== Protein content of whole ovaries from postnatal day 25 control mice (rows 1–213 of 7882) ==

Whole ovaries were taken from control female mice at about postnatal day 25, around the time of puberty, when the ovary holds growing follicles with oocytes surrounded by granulosa cells. These animals serve as controls for a conditional knockout of Exosc10, the catalytic 3'-5' exoribonuclease subunit of the RNA exosome, whose loss makes females infertile.

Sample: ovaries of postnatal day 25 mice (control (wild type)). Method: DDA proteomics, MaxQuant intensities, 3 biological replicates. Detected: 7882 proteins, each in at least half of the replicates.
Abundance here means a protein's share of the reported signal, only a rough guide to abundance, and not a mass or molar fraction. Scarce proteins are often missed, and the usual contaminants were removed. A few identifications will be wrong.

Histone H2B type 1-F/J/L (H2bc7) [P10853]: 1.7%
Albumin (Alb) [P07724]: 1.6%
Histone H2AX (H2ax) [P27661]: 1.4%
Actin, cytoplasmic 2 (Actg1) [P63260]: 1.2%
Histone H4 (H4c1) [P62806]: 0.99%
Hemoglobin subunit beta-1 (Hbb-b1) [P02088]: 0.86%
Hemoglobin subunit alpha (Hba) [P01942]: 0.76%
Elongation factor 1-alpha 1 (Eef1a1) [P10126]: 0.75%
Histone H3.1 (H3c1) [P68433]: 0.69%
Glyceraldehyde-3-phosphate dehydrogenase (Gapdh) [P16858]: 0.62%
Peptidyl-prolyl cis-trans isomerase A (Ppia) [P17742]: 0.54%
Tubulin alpha-1C chain (Tuba1c) [P68373]: 0.53%
Heat shock protein HSP 90-beta (Hsp90ab1) [P11499]: 0.52%
14-3-3 protein epsilon (Ywhae) [P62259]: 0.48%
Histone H2A type 1-B (H2ac4) [C0HKE1]: 0.47%
L-lactate dehydrogenase B chain (Ldhb) [P16125]: 0.44%
Tubulin beta-4B chain (Tubb4b) [P68372]: 0.36%
Calreticulin (Calr) [P14211]: 0.35%
Prothymosin alpha (Ptma) [P26350]: 0.35%
Actin, cytoplasmic 1 (Actb) [P60710]: 0.34%
Heat shock cognate 71 kDa protein (Hspa8) [P63017]: 0.34%
Heterogeneous nuclear ribonucleoprotein K (Hnrnpk) [P61979]: 0.34%
Macrophage migration inhibitory factor (Mif) [P34884]: 0.33%
Peroxiredoxin-4 (Prdx4) [O08807]: 0.31%
Heterogeneous nuclear ribonucleoproteins A2/B1 (Hnrnpa2b1) [O88569]: 0.3%
ATP synthase F(1) complex catalytic subunit beta, mitochondrial (Atp5f1b) [P56480]: 0.29%
Protein disulfide-isomerase A3 (Pdia3) [P27773]: 0.29%
ATP synthase F(1) complex subunit alpha, mitochondrial (Atp5f1a) [Q03265]: 0.29%
Ubiquitin-ribosomal protein eS31 fusion protein (Rps27a) [P62983]: 0.28%
Nucleoside diphosphate kinase B (Nme2) [Q01768]: 0.27%
GTP-binding nuclear protein Ran (Ran) [P62827]: 0.27%
Heterogeneous nuclear ribonucleoprotein A3 (Hnrnpa3) [Q8BG05]: 0.27%
Inactive protein-arginine deiminase type-6 (Padi6) [Q8K3V4]: 0.27%
Endoplasmin (Hsp90b1) [P08113]: 0.27%
Peroxiredoxin-1 (Prdx1) [P35700]: 0.27%
Transitional endoplasmic reticulum ATPase (Vcp) [Q01853]: 0.26%
Superoxide dismutase [Cu-Zn] (Sod1) [P08228]: 0.26%
Tubulin beta-5 chain (Tubb5) [P99024]: 0.25%
Heterogeneous nuclear ribonucleoprotein A1 (Hnrnpa1) [P49312]: 0.25%
Serotransferrin (Tf) [Q921I1]: 0.25%
Cofilin-1 (Cfl1) [P18760]: 0.24%
Endoplasmic reticulum chaperone BiP (Hspa5) [P20029]: 0.24%
Zona pellucida sperm-binding protein 3 (Zp3) [P10761]: 0.23%
Histone H1.2 (H1-2) [P15864]: 0.23%
Vimentin (Vim) [P20152]: 0.22%
Galectin-1 (Lgals1) [P16045]: 0.22%
Tropomyosin alpha-1 chain (Tpm1) [P58771]: 0.22%
Glutathione S-transferase Mu 2 (Gstm2) [P15626]: 0.21%
Transcription intermediary factor 1-beta (Trim28) [Q62318]: 0.2%
10 kDa heat shock protein, mitochondrial (Hspe1) [Q64433]: 0.2%
Stathmin (Stmn1) [P54227]: 0.2%
Phosphatidylethanolamine-binding protein 1 (Pebp1) [P70296]: 0.19%
Malate dehydrogenase, mitochondrial (Mdh2) [P08249]: 0.19%
Large ribosomal subunit protein P2 (Rplp2) [P99027]: 0.19%
Isocitrate dehydrogenase [NADP] cytoplasmic (Idh1) [O88844]: 0.19%
Probable ATP-dependent RNA helicase DDX5 (Ddx5) [Q61656]: 0.19%
NADPH--cytochrome P450 reductase (Por) [P37040]: 0.18%
Protein disulfide-isomerase (P4hb) [P09103]: 0.18%
Malate dehydrogenase, cytoplasmic (Mdh1) [P14152]: 0.18%
Heterogeneous nuclear ribonucleoprotein H (Hnrnph1) [O35737]: 0.18%
Glutamyl aminopeptidase (Enpep) [P16406]: 0.18%
60 kDa heat shock protein, mitochondrial (Hspd1) [P63038]: 0.18%
Alpha-enolase (Eno1) [P17182]: 0.17%
Profilin-1 (Pfn1) [P62962]: 0.17%
Nucleolin (Ncl) [P09405]: 0.17%
Pyruvate kinase PKM (Pkm) [P52480]: 0.17%
Fascin (Fscn1) [Q61553]: 0.16%
Nucleophosmin (Npm1) [Q61937]: 0.16%
Heterogeneous nuclear ribonucleoprotein D0 (Hnrnpd) [Q60668]: 0.16%
Small ribosomal subunit protein uS3 (Rps3) [P62908]: 0.16%
Glutathione S-transferase Mu 1 (Gstm1) [P10649]: 0.16%
Myosin light polypeptide 6 (Myl6) [Q60605]: 0.16%
Small ribosomal subunit protein eS21 (Rps21) [Q9CQR2]: 0.15%
14-3-3 protein zeta/delta (Ywhaz) [P63101]: 0.15%
Alpha-1-antitrypsin 1-4 (Serpina1d) [Q00897]: 0.15%
Cytochrome c oxidase subunit 5B, mitochondrial (Cox5b) [P19536]: 0.15%
Transketolase (Tkt) [P40142]: 0.15%
Thioredoxin (Txn) [P10639]: 0.15%
Annexin A5 (Anxa5) [P48036]: 0.15%
Calmodulin-1 (Calm1) [P0DP26]: 0.15%
Fructose-bisphosphate aldolase A (Aldoa) [P05064]: 0.15%
Elongation factor 2 (Eef2) [P58252]: 0.14%
ADP/ATP translocase 2 (Slc25a5) [P51881]: 0.14%
Estradiol 17 beta-dehydrogenase 5 (Akr1c6) [P70694]: 0.14%
Small ribosomal subunit protein uS2 (Rpsa) [P14206]: 0.14%
Serpin H1 (Serpinh1) [P19324]: 0.14%
Transgelin (Tagln) [P37804]: 0.14%
Peptidyl-prolyl cis-trans isomerase B (Ppib) [P24369]: 0.14%
Tubulin alpha-4A chain (Tuba4a) [P68368]: 0.14%
Protein SET (Set) [Q9EQU5]: 0.14%
Heterogeneous nuclear ribonucleoproteins C1/C2 (Hnrnpc) [Q9Z204]: 0.13%
Eukaryotic initiation factor 4A-I (Eif4a1) [P60843]: 0.13%
Prostaglandin E synthase 3 (Ptges3) [Q9R0Q7]: 0.13%
Heterogeneous nuclear ribonucleoprotein U (Hnrnpu) [Q8VEK3]: 0.13%
Peroxiredoxin-2 (Prdx2) [Q61171]: 0.13%
Destrin (Dstn) [Q9R0P5]: 0.13%
Heterogeneous nuclear ribonucleoprotein U-like protein 1 (Hnrnpul1) [Q8VDM6]: 0.13%
Heterogeneous nuclear ribonucleoprotein M (Hnrnpm) [Q9D0E1]: 0.13%
Transmembrane protease serine 13 (Tmprss13) [Q5U405]: 0.13%
RNA-binding protein FUS (Fus) [P56959]: 0.13%
Adenosine 5'-monophosphoramidase HINT1 (Hint1) [P70349]: 0.13%
Aldehyde dehydrogenase 1A1 (Aldh1a1) [P24549]: 0.13%
Small ribosomal subunit protein uS11 (Rps14) [P62264]: 0.12%
Apolipoprotein A-I (Apoa1) [Q00623]: 0.12%
Poly(rC)-binding protein 1 (Pcbp1) [P60335]: 0.12%
Parkinson disease protein 7 homolog (Park7) [Q99LX0]: 0.12%
ATP-dependent RNA helicase DDX3X (Ddx3x) [Q62167]: 0.12%
Triosephosphate isomerase (Tpi1) [P17751]: 0.12%
Phosphoglycerate mutase 1 (Pgam1) [Q9DBJ1]: 0.12%
Serine/arginine-rich splicing factor 1 (Srsf1) [Q6PDM2]: 0.12%
Protein disulfide-isomerase A6 (Pdia6) [Q922R8]: 0.12%
Heat shock protein HSP 90-alpha (Hsp90aa1) [P07901]: 0.12%
Actin, aortic smooth muscle (Acta2) [P62737]: 0.11%
Spliceosome RNA helicase Ddx39b (Ddx39b) [Q9Z1N5]: 0.11%
Ribosomal protein eL22-like 1 (Rpl22l1) [Q9D7S7]: 0.11%
High mobility group protein B1 (Hmgb1) [P63158]: 0.11%
Heterogeneous nuclear ribonucleoprotein A/B (Hnrnpab) [Q99020]: 0.11%
Serine/arginine-rich splicing factor 2 (Srsf2) [Q62093]: 0.11%
Serine/arginine-rich splicing factor 3 (Srsf3) [P84104]: 0.11%
Myosin regulatory light polypeptide 9 (Myl9) [Q9CQ19]: 0.11%
Heat shock protein 75 kDa, mitochondrial (Trap1) [Q9CQN1]: 0.11%
Cytochrome b5 (Cyb5a) [P56395]: 0.11%
Alpha-actinin-4 (Actn4) [P57780]: 0.11%
Ubiquitin carboxyl-terminal hydrolase isozyme L1 (Uchl1) [Q9R0P9]: 0.11%
Methylated-DNA--protein-cysteine methyltransferase (Mgmt) [P26187]: 0.11%
Aldehyde dehydrogenase, mitochondrial (Aldh2) [P47738]: 0.11%
Small ribosomal subunit protein RACK1 (Rack1) [P68040]: 0.11%
Thioredoxin-like protein 1 (Txnl1) [Q8CDN6]: 0.11%
ATP synthase F(0) complex subunit e, mitochondrial (Atp5me) [Q06185]: 0.11%
L-lactate dehydrogenase A chain (Ldha) [P06151]: 0.11%
Small ribosomal subunit protein uS10 (Rps20) [P60867]: 0.11%
Protein S100-A10 (S100a10) [P08207]: 0.1%
Splicing factor 3B subunit 3 (Sf3b3) [Q921M3]: 0.1%
Hydroxymethylglutaryl-CoA synthase, mitochondrial (Hmgcs2) [P54869]: 0.1%
Splicing factor, proline- and glutamine-rich (Sfpq) [Q8VIJ6]: 0.1%
Proteasome subunit alpha type-1 (Psma1) [Q9R1P4]: 0.1%
Isocitrate dehydrogenase [NADP], mitochondrial (Idh2) [P54071]: 0.1%
Hemopexin (Hpx) [Q91X72]: 0.1%
Acidic leucine-rich nuclear phosphoprotein 32 family member B (Anp32b) [Q9EST5]: 0.1%
Serine/arginine-rich splicing factor 4 (Srsf4) [Q8VE97]: 0.1%
Small nuclear ribonucleoprotein-associated protein B (Snrpb) [P27048]: 0.099%
Small ribosomal subunit protein uS13 (Rps18) [P62270]: 0.099%
Acidic leucine-rich nuclear phosphoprotein 32 family member A (Anp32a) [O35381]: 0.099%
ADP-ribosylation factor 5 (Arf5) [P84084]: 0.099%
Ubiquitin-conjugating enzyme E2 variant 2 (Ube2v2) [Q9D2M8]: 0.099%
Deoxynucleotidyltransferase terminal-interacting protein 2 (Dnttip2) [Q8R2M2]: 0.098%
Transducin-like enhancer protein 6 (Tle6) [Q9WVB3]: 0.097%
Proteasome activator complex subunit 1 (Psme1) [P97371]: 0.095%
Aspartate aminotransferase, mitochondrial (Got2) [P05202]: 0.094%
Thymosin beta-10 (Tmsb10) [Q6ZWY8]: 0.094%
Stress-70 protein, mitochondrial (Hspa9) [P38647]: 0.093%
Lysine-specific demethylase 4B (Kdm4b) [Q91VY5]: 0.092%
Ubiquitin-conjugating enzyme E2 N (Ube2n) [P61089]: 0.091%
Small ribosomal subunit protein eS12 (Rps12) [P63323]: 0.091%
Polypyrimidine tract-binding protein 1 (Ptbp1) [P17225]: 0.091%
Solute carrier family 25 member 3 (Slc25a3) [Q8VEM8]: 0.091%
T-complex protein 1 subunit theta (Cct8) [P42932]: 0.091%
14-3-3 protein theta (Ywhaq) [P68254]: 0.09%
Adenosylhomocysteinase (Ahcy) [P50247]: 0.09%
Calcium homeostasis endoplasmic reticulum protein (Cherp) [Q8CGZ0]: 0.09%
Filamin-A (Flna) [Q8BTM8]: 0.09%
Acyl-CoA-binding protein (Dbi) [P31786]: 0.09%
Non-POU domain-containing octamer-binding protein (Nono) [Q99K48]: 0.089%
S-phase kinase-associated protein 1 (Skp1) [Q9WTX5]: 0.089%
Nascent polypeptide-associated complex subunit alpha, muscle-specific form (Naca) [P70670]: 0.089%
Histone-binding protein RBBP7 (Rbbp7) [Q60973]: 0.088%
Small ribosomal subunit protein uS5 (Rps2) [P25444]: 0.088%
Lamin-B1 (Lmnb1) [P14733]: 0.088%
Histone H1.4 (H1-4) [P43274]: 0.088%
Bifunctional epoxide hydrolase 2 (Ephx2) [P34914]: 0.087%
Large ribosomal subunit protein uL10 (Rplp0) [P14869]: 0.087%
ADP/ATP translocase 1 (Slc25a4) [P48962]: 0.087%
Small ribosomal subunit protein eS7 (Rps7) [P62082]: 0.087%
ADP-ribosylation factor 2 (Arf2) [Q8BSL7]: 0.086%
Peptidyl-prolyl cis-trans isomerase FKBP1A (Fkbp1a) [P26883]: 0.085%
3 beta-hydroxysteroid dehydrogenase/Delta 5-->4-isomerase type 1 (Hsd3b1) [P24815]: 0.085%
Aldo-keto reductase family 1 member B1 (Akr1b1) [P45376]: 0.085%
Ras GTPase-activating protein-binding protein 1 (G3bp1) [P97855]: 0.084%
Polyadenylate-binding protein 1 (Pabpc1) [P29341]: 0.084%
Calnexin (Canx) [P35564]: 0.084%
Histone H2A.Z (H2az1) [P0C0S6]: 0.083%
Non-selective voltage-gated ion channel VDAC1 (Vdac1) [Q60932]: 0.083%
Calumenin (Calu) [O35887]: 0.082%
Alcohol dehydrogenase class-3 (Adh5) [P28474]: 0.082%
Zona pellucida sperm-binding protein 2 (Zp2) [P20239]: 0.082%
Small ribosomal subunit protein eS28 (Rps28) [P62858]: 0.082%
Peroxiredoxin-6 (Prdx6) [O08709]: 0.081%
Electron transfer flavoprotein subunit alpha, mitochondrial (Etfa) [Q99LC5]: 0.081%
Annexin A2 (Anxa2) [P07356]: 0.081%
NHP2-like protein 1 (Snu13) [Q9D0T1]: 0.08%
Ran-specific GTPase-activating protein (Ranbp1) [P34022]: 0.08%
Eukaryotic translation initiation factor 5A-1 (Eif5a) [P63242]: 0.08%
Annexin A6 (Anxa6) [P14824]: 0.08%
RNA-binding protein EWS (Ewsr1) [Q61545]: 0.08%
Phosphoglycerate kinase 1 (Pgk1) [P09411]: 0.079%
Hydroxyacyl-coenzyme A dehydrogenase, mitochondrial (Hadh) [Q61425]: 0.079%
rRNA 2'-O-methyltransferase fibrillarin (Fbl) [P35550]: 0.078%
ATP synthase F(1) complex subunit gamma, mitochondrial (Atp5f1c) [Q91VR2]: 0.078%
Prosaposin (Psap) [Q61207]: 0.078%
Large ribosomal subunit protein uL15 (Rpl27a) [P14115]: 0.078%
Heterogeneous nuclear ribonucleoprotein L (Hnrnpl) [Q8R081]: 0.078%
Trifunctional enzyme subunit beta, mitochondrial (Hadhb) [Q99JY0]: 0.077%
Large ribosomal subunit protein uL11 (Rpl12) [P35979]: 0.077%
Aconitate hydratase, mitochondrial (Aco2) [Q99KI0]: 0.076%
Glutathione S-transferase P 1 (Gstp1) [P19157]: 0.076%
Dihydrolipoyl dehydrogenase, mitochondrial (Dld) [O08749]: 0.076%
Heterogeneous nuclear ribonucleoprotein F (Hnrnpf) [Q9Z2X1]: 0.075%
Cytochrome c oxidase subunit 5A, mitochondrial (Cox5a) [P12787]: 0.075%
Small ribosomal subunit protein eS4 (Rps4x) [P62702]: 0.074%
Small ribosomal subunit protein eS25 (Rps25) [P62852]: 0.074%
ATPase inhibitor, mitochondrial (Atp5if1) [O35143]: 0.074%
Small nuclear ribonucleoprotein Sm D2 (Snrpd2) [P62317]: 0.074%
Rho GDP-dissociation inhibitor 1 (Arhgdia) [Q99PT1]: 0.073%

Alongside histones, cytoskeletal and glycolytic proteins, oocyte-specific proteins rank high: Padi6, a component of the subcortical maternal complex, and the zona pellucida glycoprotein Zp3. Albumin, hemoglobin chains and serotransferrin are also abundant, reflecting blood and interstitial fluid retained in the whole organ.